JEQ12_012969 Group XIIB secretory phospholipase A2-like protein in Ovis aries [A0A836CRB2]

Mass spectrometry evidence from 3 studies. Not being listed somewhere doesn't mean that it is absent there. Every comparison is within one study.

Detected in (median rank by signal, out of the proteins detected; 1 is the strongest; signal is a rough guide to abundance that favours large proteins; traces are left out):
- lymphatic muscle cells | #240 of 770 (1 study)
- liver | #1400 of 4800 (1 study)

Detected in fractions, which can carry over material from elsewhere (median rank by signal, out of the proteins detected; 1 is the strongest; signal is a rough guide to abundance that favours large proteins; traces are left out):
- amniotic epithelial cells, culture medium | #600 of 2400 (1 study)